**Sus scrofa WD repeat-containing protein 18 (WDR18)**

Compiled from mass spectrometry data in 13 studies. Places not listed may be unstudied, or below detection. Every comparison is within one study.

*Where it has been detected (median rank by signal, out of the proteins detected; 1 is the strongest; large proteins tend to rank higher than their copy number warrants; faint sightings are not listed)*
* pancreatic ductal organoids [no. 1700 of 8300 (1 study)]
* granulosa cells [no. 1500 of 3700 (2 studies, 1400 to 1500)]
* peripheral blood mononuclear cells [no. 1600 of 2800 (1 study)]
* endometrium [no. 2700 of 5100 (1 study)]
* pancreas [no. 3200 of 6500 (2 studies, 2700 to 3700)]
* liver [no. 3200 of 5600 (1 study)]
* left atrium [no. 3100 of 5200 (1 study)]
* longissimus dorsi muscle [no. 3200 of 5100 (1 study)]
* lung [no. 3000 of 4600 (1 study)]
* lung [no. 3500 of 6100 (1 study)]
* right atrium [no. 3300 of 5200 (1 study)]
* anterior pituitary cells [no. 3800 of 6400 (1 study)]
* right ventricle [no. 3400 of 5000 (1 study)]
* left ventricle [no. 3400 of 5000 (1 study)]